HSPG2 (Heparan sulfate proteoglycan 2), Sus scrofa [A0A286ZHV7]

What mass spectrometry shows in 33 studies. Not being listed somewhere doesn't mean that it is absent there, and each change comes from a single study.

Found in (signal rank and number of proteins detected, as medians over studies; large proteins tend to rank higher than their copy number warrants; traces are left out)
glomerulus; no. 10 of 1400 (1 study)
small intestine submucosa; no. 26 of 1300 (1 study)
lung lower lobe; no. 66 of 3200 (1 study)
lung upper lobe; no. 79 of 2900 (1 study)
kidney; no. 93 of 3300 (1 study)
granulosa cells; no. 91 of 3100 (1 study)
heart; no. 64 of 1400 (1 study)
vocal fold; no. 70 of 1600 (1 study)
lung; no. 160 of 4600 (1 study)
endometrium; no. 180 of 5100 (1 study)
heart left ventricle; no. 95 of 1300 (1 study)
articular cartilage; no. 64 of 520 (1 study)
anterior pituitary cells; no. 260 of 6400 (1 study)
lung; no. 260 of 4200 (2 studies, 97 to 430)
breast; no. 260 of 2200 (1 study)
fermented sausage (Sus scrofa with Lactococcus lactis); no. 260 of 1900 (1 study)
left ventricle; no. 420 of 5000 (1 study)
right ventricle; no. 450 of 5000 (1 study)
blood plasma; no. 210 of 1000 (1 study)
heart; no. 320 of 2400 (1 study)
longissimus dorsi muscle; no. 480 of 5100 (1 study)
cerebrospinal fluid; no. 190 of 740 (1 study)
left atrium; no. 550 of 5200 (1 study)
right atrium; no. 560 of 5200 (1 study)
pancreas; no. 640 of 6500 (2 studies, 380 to 900)
liver; no. 560 of 3700 (2 studies, 460 to 660)
skeletal muscle; no. 490 of 1900 (2 studies, 200 to 780)
caudate nucleus; no. 890 of 5100 (1 study)
stomach fundus; no. 1200 of 2400 (1 study)
proximal colon; no. 2200 of 3500 (1 study)
pancreatic ductal organoids; no. 4000 of 8300 (1 study)
pituitary gland; no. 3700 of 6400 (1 study)

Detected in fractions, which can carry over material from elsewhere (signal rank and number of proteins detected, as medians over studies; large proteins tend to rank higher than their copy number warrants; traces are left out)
heart, extracellular matrix; no. 9 of 530 (1 study)
adrenal cortex, extracellular matrix; no. 8 of 66 (1 study)
breast, decellularized extracellular matrix; no. 47 of 1300 (1 study)
small intestine, extracellular matrix; no. 47 of 700 (1 study)
small intestine, decellularized extracellular matrix; no. 57 of 320 (1 study)
stomach, decellularized extracellular matrix; no. 62 of 310 (1 study)
blood plasma, depleted of abundant proteins; no. 280 of 1100 (1 study)

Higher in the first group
360 days vs 60 days of age [backfat of Ningxiang barrow pigs]: 6.3× (n=3)
abdominal sepsis with early APRV vs sham laparotomy [blood plasma of female Yorkshire pigs depleted of abundant proteins, 36 h into the experiment]: 1.7× (n=4)

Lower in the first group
endpoint after lavage and harmful ventilation vs before injury [lung biopsies of anaesthetised Yorkshire pigs]: 3.7× (n=2)